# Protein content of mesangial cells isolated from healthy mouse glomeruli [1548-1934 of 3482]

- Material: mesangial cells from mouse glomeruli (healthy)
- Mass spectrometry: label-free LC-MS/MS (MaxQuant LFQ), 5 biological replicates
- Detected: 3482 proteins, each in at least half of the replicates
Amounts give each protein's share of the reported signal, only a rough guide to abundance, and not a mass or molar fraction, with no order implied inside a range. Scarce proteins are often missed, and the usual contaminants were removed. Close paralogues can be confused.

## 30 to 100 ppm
- Aak1 – AP2-associated protein kinase 1 [Q3UHJ0]
- Abhd16a – Phosphatidylserine lipase ABHD16A [Q9Z1Q2]
- Acad10 – Acyl-CoA dehydrogenase family member 10 [Q8K370]
- Acbd3 – Golgi resident protein GCP60 [Q8BMP6]
- Acp1 – Low molecular weight phosphotyrosine protein phosphatase [Q9D358]
- Actr10 – Actin-related protein 10 [Q9QZB7]
- Acy3 – N-acyl-aromatic-L-amino acid amidohydrolase (carboxylate-forming) [Q91XE4]
- Adipoq – Adiponectin [Q60994]
- Adprh – ADP-ribosylhydrolase ARH1 [P54923]
- Adsl – Adenylosuccinate lyase [P54822]
- Afap1 – Actin filament-associated protein 1 [Q80YS6]
- Agfg1 – Arf-GAP domain and FG repeat-containing protein 1 [Q8K2K6]
- Agpat3 – 1-acyl-sn-glycerol-3-phosphate acyltransferase gamma [Q9D517]
- Agpat4 – 1-acyl-sn-glycerol-3-phosphate acyltransferase delta [Q8K4X7]
- Agps – Alkyldihydroxyacetonephosphate synthase, peroxisomal [Q8C0I1]
- Ahsa1 – Activator of 90 kDa heat shock protein ATPase homolog 1 [Q8BK64]
- Akr1b7 – Aldo-keto reductase family 1 member B7 [P21300]
- Ano10 – Anoctamin-10 [Q8BH79]
- Arhgap17 – Rho GTPase-activating protein 17 [Q3UIA2]
- Arhgef2 – Rho guanine nucleotide exchange factor 2 [Q60875]
- Arhgef7 – Rho guanine nucleotide exchange factor 7 [Q9ES28]
- Arl6ip5 – PRA1 family protein 3 [Q8R5J9]
- Arl8b – ADP-ribosylation factor-like protein 8B [Q9CQW2]
- Arvcf – Splicing regulator ARVCF [P98203]
- Asap2 – Arf-GAP with SH3 domain, ANK repeat and PH domain-containing protein 2 [Q7SIG6]
- Ate1 – Arginyl-tRNA--protein transferase 1 [Q9Z2A5]
- Atp2a1 – Sarcoplasmic/endoplasmic reticulum calcium ATPase 1 [Q8R429]
- Atp2c1 – Calcium-transporting ATPase type 2C member 1 [Q80XR2]
- Atp5mg – ATP synthase F(0) complex subunit g, mitochondrial [Q9CPQ8]
- Atp6v0d1 – V-type proton ATPase subunit d 1 [P51863]
- Atp6v1e1 – V-type proton ATPase subunit E 1 [P50518]
- Atp6v1h – V-type proton ATPase subunit H [Q8BVE3]
- Atrx – Transcriptional regulator ATRX [Q61687]
- Auh – Methylglutaconyl-CoA hydratase, mitochondrial [Q9JLZ3]
- B3glct – Beta-1,3-glucosyltransferase [Q8BHT6]
- Banf1 – Barrier-to-autointegration factor [O54962]
- Bckdhb – 2-oxoisovalerate dehydrogenase subunit beta, mitochondrial [Q6P3A8]
- Bicd2 – Protein bicaudal D homolog 2 [Q921C5]
- Bmpr2 – Bone morphogenetic protein receptor type-2 [O35607]
- Btf3l4 – Transcription factor BTF3 homolog 4 [Q9CQH7]
- Cacybp – Calcyclin-binding protein [Q9CXW3]
- Cav1 – Caveolin-1 [P49817]
- Cavin2 – Caveolae-associated protein 2 [Q63918]
- Ccdc102a – Coiled-coil domain-containing protein 102A [Q3TMW1]
- Cd2ap – CD2-associated protein [Q9JLQ0]
- Cd63 – CD63 antigen [P41731]
- Ceacam1 – Cell adhesion molecule CEACAM1 [P31809]
- Cep250 – Centrosome-associated protein CEP250 [Q60952]
- Cers2 – Ceramide synthase 2 [Q924Z4]
- Chmp3 – Charged multivesicular body protein 3 [Q9CQ10]
- Chtop – Chromatin target of PRMT1 protein [Q9CY57]
- Cirbp – Cold-inducible RNA-binding protein [P60824]
- Cisd1 – CDGSH iron-sulfur domain-containing protein 1 [Q91WS0]
- Cmpk1 – UMP-CMP kinase [Q9DBP5]
- Cmtr1 – Cap-specific mRNA (nucleoside-2'-O-)-methyltransferase 1 [Q9DBC3]
- Cnbp – CCHC-type zinc finger nucleic acid binding protein [A0A0N4SVS6]
- Copg2 – Coatomer subunit gamma-2 [Q9QXK3]
- Cops6 – COP9 signalosome complex subunit 6 [O88545]
- Copz1 – Coatomer subunit zeta-1 [P61924]
- Coro1a – Coronin-1A [O89053]
- Cpsf1 – Cleavage and polyadenylation specificity factor subunit 1 [Q9EPU4]
- Cr1l – Complement component receptor 1-like protein [Q64735]
- Creb1 – Cyclic AMP-responsive element-binding protein 1 [Q01147]
- Cspg4 – Chondroitin sulfate proteoglycan 4 [Q8VHY0]
- Cstb – Cystatin-B [Q62426]
- Cul4a – Cullin-4A [Q3TCH7]
- Dctn3 – Dynactin subunit 3 [Q9Z0Y1]
- Dhrs7 – Dehydrogenase/reductase SDR family member 7 [Q9CXR1]
- Drg1 – Developmentally-regulated GTP-binding protein 1 [P32233]
- Eefsec – Selenocysteine-specific elongation factor [Q9JHW4]
- Ehhadh – Peroxisomal bifunctional enzyme [Q9DBM2]
- Eif3j1/Eif3j2 – Eukaryotic translation initiation factor 3 subunit J-A [Q3UGC7]
- Eif3m – Eukaryotic translation initiation factor 3 subunit M [Q99JX4]
- Eif4g3 – Eukaryotic translation initiation factor 4 gamma 3 [Q80XI3]
- Eif6 – Eukaryotic translation initiation factor 6 [O55135]
- Elob – Elongin-B [P62869]
- Emc2 – ER membrane protein complex subunit 2 [Q9CRD2]
- Emd – Emerin [O08579]
- Eml4 – Echinoderm microtubule-associated protein-like 4 [Q3UMY5]
- Erp29 – Endoplasmic reticulum resident protein 29 [P57759]
- Ethe1 – Persulfide dioxygenase ETHE1, mitochondrial [Q9DCM0]
- Ewsr1 – RNA-binding protein EWS [Q61545]
- Exoc2 – Exocyst complex component 2 [Q9D4H1]
- Exoc8 – Exocyst complex component 8 [Q6PGF7]
- Fbll1 – RNA 2'-O-methyltransferase FBLL1 [Q80WS3]
- Fcgrt – IgG receptor FcRn large subunit p51 [Q61559]
- Fcho2 – F-BAR domain only protein 2 [Q3UQN2]
- Fchsd2 – F-BAR and double SH3 domains protein 2 [Q3USJ8]
- Fcsk – L-fucose kinase [Q7TMC8]
- Fgf2 – Fibroblast growth factor 2 [P15655]
- Fkbp9 – Peptidyl-prolyl cis-trans isomerase FKBP9 [Q9Z247]
- Fmnl2 – Formin-like protein 2 [A2APV2]
- Fnbp1l – Formin-binding protein 1-like [Q8K012]
- Fxr2 – RNA-binding protein FXR2 [Q9WVR4]
- G3bp2 – Ras GTPase-activating protein-binding protein 2 [P97379]
- Gabpa – GA-binding protein alpha chain [Q00422]
- Galk1 – Galactokinase [Q9R0N0]
- Galnt1 – Polypeptide N-acetylgalactosaminyltransferase 1 [O08912]
- Gatm – Glycine amidinotransferase, mitochondrial [Q9D964]
- Gbp7 – Guanylate-binding protein 7 [Q91Z40]
- Gcdh – Glutaryl-CoA dehydrogenase, mitochondrial [Q60759]
- Gfm1 – Elongation factor G, mitochondrial [Q8K0D5]
- Ggt5 – Glutathione hydrolase 5 proenzyme [Q9Z2A9]
- Git2 – GIT ArfGAP 2 [E9PVA6]
- Gmps – GMP synthase [glutamine-hydrolyzing] [Q3THK7]
- Gns – N-acetylglucosamine-6-sulfatase [Q8BFR4]
- Golga5 – Golgin subfamily A member 5 [Q9QYE6]
- Gorasp2 – Golgi reassembly-stacking protein 2 [Q99JX3]
- Gspt1 – Eukaryotic peptide chain release factor GTP-binding subunit ERF3A [Q8R050]
- Gstk1 – Glutathione S-transferase kappa 1 [Q9DCM2]
- Gtpbp1 – GTP-binding protein 1 [O08582]
- Gtpbp4 – GTP-binding protein 4 [Q99ME9]
- H1f10 – H1 histone family, member X [Q80ZM5]
- Hacd3 – Very-long-chain (3R)-3-hydroxyacyl-CoA dehydratase 3 [Q8K2C9]
- Hagh – Hydroxyacylglutathione hydrolase, mitochondrial [Q99KB8]
- Hexim1 – Protein HEXIM1 [Q8R409]
- Hm13 – Signal peptide peptidase [Q9D8V0]
- Hmgcl – Hydroxymethylglutaryl-CoA lyase, mitochondrial [P38060]
- Hsdl1 – Inactive hydroxysteroid dehydrogenase-like protein 1 [Q8BTX9]
- Hsdl2 – Hydroxysteroid dehydrogenase-like protein 2 [Q2TPA8]
- Hspe1 – 10 kDa heat shock protein, mitochondrial [Q64433]
- Htatsf1 – 17S U2 SnRNP complex component HTATSF1 [Q8BGC0]
- Ifi203 – Interferon-activable protein 203 [O35368]
- Ifi204 – Interferon-activable protein 204 [P0DOV2]
- Ifi47 – GTP-binding protein [Q61635]
- Ifitm2 – Interferon-induced transmembrane protein 2 [Q99J93]
- Igf2r – Cation-independent mannose-6-phosphate receptor [Q07113]
- Impdh2 – Inosine-5'-monophosphate dehydrogenase 2 [P24547]
- Itga7 – Integrin alpha-7 [Q61738]
- Itgb5 – Integrin beta-5 [O70309]
- Itprid2 – Protein ITPRID2 [Q922B9]
- Lactb2 – Endoribonuclease LACTB2 [Q99KR3]
- Lancl1 – Glutathione S-transferase LANCL1 [O89112]
- Lancl2 – LanC-like protein 2 [Q9JJK2]
- Lap3 – Cytosol aminopeptidase [Q9CPY7]
- Larp7 – La-related protein 7 [Q05CL8]
- Lclat1 – Lysocardiolipin acyltransferase 1 [Q3UN02]
- Ldlrap1 – Low density lipoprotein receptor adapter protein 1 [Q8C142]
- Lemd3 – Inner nuclear membrane protein Man1 [Q9WU40]
- Llgl2 – LLGL scribble cell polarity complex component 2 [Q3TJ91]
- Lrrc8a – Volume-regulated anion channel subunit LRRC8A [Q80WG5]
- Lrrfip1 – Leucine-rich repeat flightless-interacting protein 1 [Q3UZ39]
- Luc7l3 – Luc7-like protein 3 [Q5SUF2]
- Maoa – Amine oxidase [flavin-containing] A [Q64133]
- Map1s – Microtubule-associated protein 1S [Q8C052]
- Mat2b – Methionine adenosyltransferase 2 subunit beta [Q99LB6]
- Mbd2 – Methyl-CpG-binding domain protein 2 [Q9Z2E1]
- Mcu – Calcium uniporter protein, mitochondrial [Q3UMR5]
- Mcur1 – Mitochondrial calcium uniporter regulator 1 [Q9CXD6]
- Me2 – NAD-dependent malic enzyme, mitochondrial [Q99KE1]
- Mical1 – [F-actin]-monooxygenase MICAL1 [Q8VDP3]
- Mob1a/Mob1b – MOB kinase activator 1A [Q921Y0]
- Mpc2 – Mitochondrial pyruvate carrier 2 [Q9D023]
- Mrpl37 – Large ribosomal subunit protein mL37 [Q921S7]
- Msi2 – RNA-binding protein Musashi homolog 2 [Q920Q6]
- Msra – Mitochondrial peptide methionine sulfoxide reductase [Q9D6Y7]
- Mtmr2 – Phosphatidylinositol-3,5-bisphosphate 3-phosphatase MTMR2 [Q9Z2D1]
- Mtor – Serine/threonine-protein kinase mTOR [Q9JLN9]
- Myg1 – MYG1 exonuclease [Q9JK81]
- Myo10 – Unconventional myosin-X [F8VQB6]
- Naa15 – N-alpha-acetyltransferase 15, NatA auxiliary subunit [Q80UM3]
- Nae1 – NEDD8-activating enzyme E1 regulatory subunit [Q8VBW6]
- Napg – Gamma-soluble NSF attachment protein [Q9CWZ7]
- Nars1 – Asparagine--tRNA ligase, cytoplasmic [Q8BP47]
- Nbea – Neurobeachin [Q9EPN1]
- Nceh1 – Neutral cholesterol ester hydrolase 1 [Q8BLF1]
- Nck2 – Cytoplasmic protein NCK2 [O55033]
- Ncstn – Nicastrin [P57716]
- Ndufa6 – NADH dehydrogenase [ubiquinone] 1 alpha subcomplex subunit 6 [Q9CQZ5]
- Ndufb11 – NADH dehydrogenase [ubiquinone] 1 beta subcomplex subunit 11, mitochondrial [O09111]
- Ndufb3 – NADH dehydrogenase [ubiquinone] 1 beta subcomplex subunit 3 [Q9CQZ6]
- Ndufb5 – NADH dehydrogenase [ubiquinone] 1 beta subcomplex subunit 5, mitochondrial [Q9CQH3]
- Ndufb7 – NADH dehydrogenase [ubiquinone] 1 beta subcomplex subunit 7 [Q9CR61]
- Ndufb9 – NADH dehydrogenase [ubiquinone] 1 beta subcomplex subunit 9 [Q9CQJ8]
- Ndufs6 – NADH dehydrogenase [ubiquinone] iron-sulfur protein 6, mitochondrial [P52503]
- Nfic – Nuclear factor 1 C-type [P70255]
- Nfkb1 – Nuclear factor NF-kappa-B p105 subunit [P25799]
- Nipbl – Nipped-B-like protein [Q6KCD5]
- Nipsnap1 – Protein NipSnap homolog 1 [O55125]
- Nolc1 – Nucleolar and coiled-body phosphoprotein 1 [E9Q5C9]
- Nploc4 – Nuclear protein localization protein 4 homolog [P60670]
- Nrdc – Nardilysin [Q8BHG1]
- Nrm – Nurim [Q8VC65]
- Nrp1 – Neuropilin-1 [P97333]
- Nudt21 – Cleavage and polyadenylation specificity factor subunit 5 [Q9CQF3]
- Nup107 – Nuclear pore complex protein Nup107 [Q8BH74]
- Nup133 – Nuclear pore complex protein Nup133 [Q8R0G9]
- Nup160 – Nuclear pore complex protein Nup160 [Q9Z0W3]
- Ogt – UDP-N-acetylglucosamine--peptide N-acetylglucosaminyltransferase 110 kDa subunit [Q8CGY8]
- Ola1 – Obg-like ATPase 1 [Q9CZ30]
- Oplah – 5-oxoprolinase [Q8K010]
- Pacsin3 – Protein kinase C and casein kinase II substrate protein 3 [Q99JB8]
- Pafah1b2 – Platelet-activating factor acetylhydrolase IB subunit alpha2 [Q61206]
- Papss1 – Bifunctional 3'-phosphoadenosine 5'-phosphosulfate synthase 1 [Q60967]
- Pcnt – Pericentrin [P48725]
- Pdcd10 – Programmed cell death protein 10 [Q8VE70]
- Pdia5 – Protein disulfide-isomerase A5 [Q921X9]
- Pdpr – Pyruvate dehydrogenase phosphatase regulatory subunit, mitochondrial [Q7TSQ8]
- Peak1 – Inactive tyrosine-protein kinase PEAK1 [Q69Z38]
- Pitpnb – Phosphatidylinositol transfer protein beta isoform [P53811]
- Plcg1 – 1-phosphatidylinositol 4,5-bisphosphate phosphodiesterase gamma-1 [Q62077]
- Plekho2 – Pleckstrin homology domain-containing family O member 2 [Q8K124]
- Plod1 – Procollagen-lysine,2-oxoglutarate 5-dioxygenase 1 [Q9R0E2]
- Plpp1 – Phospholipid phosphatase 1 [Q61469]
- Plscr3 – Phospholipid scramblase 3 [Q9JIZ9]
- Pmpcb – Mitochondrial-processing peptidase subunit beta [Q9CXT8]
- Pon2 – Serum paraoxonase/arylesterase 2 [Q62086]
- Ppa1 – Inorganic pyrophosphatase [Q9D819]
- Ppp1cc – Serine/threonine-protein phosphatase PP1-gamma catalytic subunit [P63087]
- Ppp2r5d – Serine/threonine-protein phosphatase 2A 56 kDa regulatory subunit [Q91V89]
- Ppp3ca – Protein phosphatase 3 catalytic subunit alpha [P63328]
- Prpf4 – U4/U6 small nuclear ribonucleoprotein Prp4 [Q9DAW6]
- Prrc2c – Protein PRRC2C [Q3TLH4]
- Psap – Prosaposin [Q61207]
- Psmb7 – Proteasome subunit beta type-7 [P70195]
- Psmb8 – Proteasome subunit beta type-8 [P28063]
- Psme3 – Proteasome activator complex subunit 3 [P61290]
- Pspc1 – Paraspeckle component 1 [Q8R326]
- Ptpn1 – Tyrosine-protein phosphatase non-receptor type 1 [P35821]
- Ptpra – Receptor-type tyrosine-protein phosphatase alpha [P18052]
- Pycr2 – Pyrroline-5-carboxylate reductase 2 [Q922Q4]
- Q91V76 – Ester hydrolase C11orf54 homolog
- Qdpr – Dihydropteridine reductase [Q8BVI4]
- Rab22a – Ras-related protein Rab-22A [P35285]
- Rab31 – Ras-related protein Rab-31 [Q921E2]
- Rad50 – DNA repair protein RAD50 [P70388]
- Rap1gds1 – Rap1 GTPase-GDP dissociation stimulator 1 [E9Q912]
- Rapgef3 – Rap guanine nucleotide exchange factor 3 [Q8VCC8]
- Rasl11a – Ras-like protein family member 11A [Q6IMB1]
- Raver1 – Ribonucleoprotein PTB-binding 1 [Q9CW46]
- Rbp1 – Retinol-binding protein 1 [Q00915]
- Rcsd1 – CapZ-interacting protein [Q3UZA1]
- Rdh14 – Retinol dehydrogenase 14 [Q9ERI6]
- Renbp – N-acylglucosamine 2-epimerase [P82343]
- Rer1 – Protein RER1 [Q9CQU3]
- Rnf40 – E3 ubiquitin-protein ligase BRE1B [Q3U319]
- Rpl38 – Large ribosomal subunit protein eL38 [Q9JJI8]
- Rplp1 – Large ribosomal subunit protein P1 [P47955]
- Rps21 – Small ribosomal subunit protein eS21 [Q9CQR2]
- Rps28 – Small ribosomal subunit protein eS28 [P62858]
- RtcA – RNA 3'-terminal phosphate cyclase [Q9D7H3]
- Sap18 – Histone deacetylase complex subunit SAP18 [O55128]
- Scp2 – Sterol carrier protein 2 [P32020]
- Scrib – Protein scribble homolog [Q80U72]
- Sdhc – Succinate dehydrogenase cytochrome b560 subunit, mitochondrial [Q9CZB0]
- Sec13 – Protein SEC13 homolog [Q9D1M0]
- Sec23b – Protein transport protein Sec23B [Q9D662]
- Sec23ip – SEC23-interacting protein [Q6NZC7]
- Sec24b – SEC24 homolog B, COPII coat complex component [Q80ZX0]
- Sel1l – Protein sel-1 homolog 1 [Q9Z2G6]
- Sephs1 – Selenide, water dikinase 1 [Q8BH69]
- Sf1 – Splicing factor 1 [Q64213]
- Sipa1 – Signal-induced proliferation-associated protein 1 [E9Q0Y4]
- Slc27a2 – Long-chain fatty acid transport protein 2 [O35488]
- Smarcb1 – SWI/SNF-related matrix-associated actin-dependent regulator of chromatin subfamily B member 1 [Q9Z0H3]
- Smarcd2 – SWI/SNF-related matrix-associated actin-dependent regulator of chromatin subfamily D member 2 [Q99JR8]
- Smtn – Smoothelin [Q921U8]
- Snx12 – Sorting nexin-12 [O70493]
- Snx3 – Sorting nexin-3 [O70492]
- Snx33 – Sorting nexin-33 [Q4VAA7]
- Snx5 – Sorting nexin-5 [Q9D8U8]
- Soat1 – Sterol O-acyltransferase 1 [Q61263]
- Son – Protein SON [Q9QX47]
- Spcs3 – Signal peptidase complex subunit 3 [Q6ZWQ7]
- Sptlc2 – Serine palmitoyltransferase 2 [P97363]
- Srp68 – Signal recognition particle subunit SRP68 [Q8BMA6]
- Srpra – Signal recognition particle receptor subunit alpha [Q9DBG7]
- Srsf10 – Serine/arginine-rich splicing factor 10 [Q9R0U0]
- Srsf4 – Serine/arginine-rich splicing factor 4 [Q8VE97]
- Ston1 – Stonin-1 [Q8CDJ8]
- Stx2 – Syntaxin-2 [Q00262]
- Stx7 – Syntaxin-7 [O70439]
- Sugt1 – Protein SGT1 homolog [Q9CX34]
- Suox – Sulfite oxidase, mitochondrial [Q8R086]
- Supt6h – Transcription elongation factor SPT6 [Q62383]
- Surf4 – Surfeit locus protein 4 [Q64310]
- Syde1 – Rho GTPase-activating protein SYDE1 [Q9DBZ9]
- Taok1 – Serine/threonine-protein kinase TAO1 [Q5F2E8]
- Tapbp – Tapasin [Q9R233]
- Tbc1d2b – TBC1 domain family member 2B [Q3U0J8]
- Tecpr1 – Tectonin beta-propeller repeat-containing protein 1 [Q80VP0]
- Tecr – Very-long-chain enoyl-CoA reductase [Q9CY27]
- Thoc1 – THO complex subunit 1 [Q8R3N6]
- Thumpd1 – THUMP domain-containing protein 1 [Q99J36]
- Tm9sf4 – Transmembrane 9 superfamily member 4 [Q8BH24]
- Tmed4 – Transmembrane emp24 domain-containing protein 4 [Q8R1V4]
- Tmem205 – Transmembrane protein 205 [Q91XE8]
- Tmem30a – Cell cycle control protein 50A [Q8VEK0]
- Tmem33 – Transmembrane protein 33 [Q9CR67]
- Tmx1 – Thioredoxin-related transmembrane protein 1 [Q8VBT0]
- Tom1l2 – TOM1-like protein 2 [Q5SRX1]
- Trappc8 – Trafficking protein particle complex 8 [E9PY51]
- Trim3 – Tripartite motif-containing protein 3 [Q9R1R2]
- Trim47 – E3 ubiquitin-protein ligase TRIM47 [Q8C0E3]
- Trip11 – Thyroid hormone receptor interactor 11 [E9Q512]
- Trrap – Transformation/transcription domain-associated protein [Q80YV3]
- Tspan4 – Tetraspanin-4 [Q9DCK3]
- Txndc12 – Thioredoxin domain-containing protein 12 [Q9CQU0]
- Txnrd2 – Thioredoxin reductase 2, mitochondrial [Q9JLT4]
- Uba3 – NEDD8-activating enzyme E1 catalytic subunit [Q8C878]
- Uba7 – Ubiquitin-like modifier-activating enzyme 7 [Q9DBK7]
- Ube2i – SUMO-conjugating enzyme UBC9 [P63280]
- Ubr1 – E3 ubiquitin-protein ligase UBR1 [O70481]
- Ufl1 – E3 UFM1-protein ligase 1 [Q8CCJ3]
- Ugt1a7 – UDP-glucuronosyltransferase 1A7 [Q6ZQM8]
- Unc45a – Protein unc-45 homolog A [Q99KD5]
- Uqcr10 – Cytochrome b-c1 complex subunit 9 [Q8R1I1]
- Usp4 – Ubiquitin carboxyl-terminal hydrolase 4 [P35123]
- Vps13c – Intermembrane lipid transfer protein VPS13C [Q8BX70]
- Wasl – Actin nucleation-promoting factor WASL [Q91YD9]
- Wdr5 – WD repeat-containing protein 5 [P61965]
- Xab2 – Pre-mRNA-splicing factor SYF1 [Q9DCD2]
- Xpnpep1 – Xaa-Pro aminopeptidase 1 [Q6P1B1]
- Ykt6 – Synaptobrevin homolog YKT6 [Q9CQW1]
- Yy1 – Transcriptional repressor protein YY1 [Q00899]
- Zmynd11 – Zinc finger MYND domain-containing protein 11 [Q8R5C8]

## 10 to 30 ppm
- Abcg2 – Broad substrate specificity ATP-binding cassette transporter ABCG2 [Q7TMS5]
- Acox1 – Peroxisomal acyl-coenzyme A oxidase 1 [Q9R0H0]
- Adpgk – ADP-dependent glucokinase [Q8VDL4]
- Adprs – ADP-ribosylhydrolase ARH3 [Q8CG72]
- Aimp1 – Aminoacyl tRNA synthase complex-interacting multifunctional protein 1 [P31230]
- Aqr – RNA helicase aquarius [Q8CFQ3]
- Arid1a – AT-rich interactive domain-containing protein 1A [A2BH40]
- Bag5 – BAG family molecular chaperone regulator 5 [Q8CI32]
- Bcl2l13 – Bcl-2-like protein 13 [P59017]
- Bzw2 – eIF5-mimic protein 1 [Q91VK1]
- C1qc – Complement C1q subcomponent subunit C [Q02105]
- Celf1 – CUGBP Elav-like family member 1 [P28659]
- Chmp1b2 – Charged multivesicular body protein 1B2 [Q9CQD4]
- Clasp1 – CLIP-associating protein 1 [E9Q6L0]
- Col4a2 – Collagen alpha-2(IV) chain [P08122]
- Cops3 – COP9 signalosome complex subunit 3 [O88543]
- Cops5 – COP9 signalosome complex subunit 5 [O35864]
- Crkl – Crk-like protein [P47941]
- Csnk2a2 – Casein kinase II subunit alpha' [O54833]
- Cul1 – Cullin-1 [Q9WTX6]
- Cygb – Cytoglobin [Q9CX80]
- Dapk3 – Death-associated protein kinase 3 [O54784]
- Dhdh – Trans-1,2-dihydrobenzene-1,2-diol dehydrogenase [Q9DBB8]
- Dlg3 – Disks large homolog 3 [P70175]
- Dnaja3 – DnaJ homolog subfamily A member 3, mitochondrial [Q99M87]
- Dnajc5 – DnaJ homolog subfamily C member 5 [P60904]
- Dnmt1 – DNA (cytosine-5)-methyltransferase 1 [P13864]
- Dpf2 – Zinc finger protein ubi-d4 [Q61103]
- Eif5 – Eukaryotic translation initiation factor 5 [P59325]
- Fscn1 – Fascin [Q61553]
- Gbp9 – Guanylate-binding protein 9 [Q8BTS3]
- Gmpr2 – GMP reductase 2 [Q99L27]
- Gprc5c – G-protein coupled receptor family C group 5 member C [Q8K3J9]
- Gulp1 – PTB domain-containing engulfment adapter protein 1 [Q8K2A1]
- Hpcal1 – Hippocalcin-like protein 1 [P62748]
- Lgals3bp – Galectin-3-binding protein [Q07797]
- Mon2 – Protein MON2 homolog [Q80TL7]
- Ndufa4 – Cytochrome c oxidase subunit NDUFA4 [Q62425]
- Nipsnap3b – Protein NipSnap homolog 3B [Q9CQE1]
- Nqo2 – Ribosyldihydronicotinamide dehydrogenase [quinone] [Q9JI75]
- Nsun2 – RNA cytosine C(5)-methyltransferase NSUN2 [Q1HFZ0]
- Nup85 – Nuclear pore complex protein Nup85 [Q8R480]
- Pde5a – cGMP-specific 3',5'-cyclic phosphodiesterase [Q8CG03]
- Pnp – Purine nucleoside phosphorylase [P23492]
- Pofut2 – GDP-fucose protein O-fucosyltransferase 2 [Q8VHI3]
- Poglut3 – Protein O-glucosyltransferase 3 [G5E897]
- Prep – Prolyl endopeptidase [Q9QUR6]
- Prex2 – Phosphatidylinositol 3,4,5-trisphosphate-dependent Rac exchanger 2 protein [Q3LAC4]
- Psmd8 – 26S proteasome non-ATPase regulatory subunit 8 [Q9CX56]
- Q8C3W1 – Uncharacterized protein C1orf198 homolog
- QNG1 – Queuosine 5'-phosphate N-glycosylase/hydrolase [G3X8U3]
- Rad23b – UV excision repair protein RAD23 homolog B [P54728]
- Rbm28 – RNA-binding protein 28 [Q8CGC6]
- Rbm3 – RNA-binding protein 3 [O89086]
- Rprd1b – Regulation of nuclear pre-mRNA domain-containing protein 1B [Q9CSU0]
- Rps6ka4 – Ribosomal protein S6 kinase alpha-4 [Q9Z2B9]
- Scarf2 – Scavenger receptor class F member 2 [P59222]
- Senp7 – Sentrin-specific protease 7 [Q8BUH8]
- Sh3glb1 – Endophilin-B1 [Q9JK48]
- Slc43a3 – Equilibrative nucleobase transporter 1 [A2AVZ9]
- Smarcd3 – SWI/SNF-related matrix-associated actin-dependent regulator of chromatin subfamily D member 3 [Q6P9Z1]
- Snrpg – Small nuclear ribonucleoprotein G [P62309]
- Stag2 – Cohesin subunit SA-2 [O35638]
- Tbc1d9b – TBC1 domain family member 9B [Q5SVR0]
- Tial1 – Nucleolysin TIAR [P70318]
- Tmx4 – Thioredoxin-related transmembrane protein 4 [Q8C0L0]
- Trim56 – E3 ubiquitin-protein ligase TRIM56 [A0A0R4J0Q6]
- Vac14 – Protein VAC14 homolog [Q80WQ2]
- Vps11 – Vacuolar protein sorting-associated protein 11 homolog [Q91W86]
- Xpo7 – Exportin-7 [Q9EPK7]
- Znf185 – Zinc finger protein 185 [Q62394]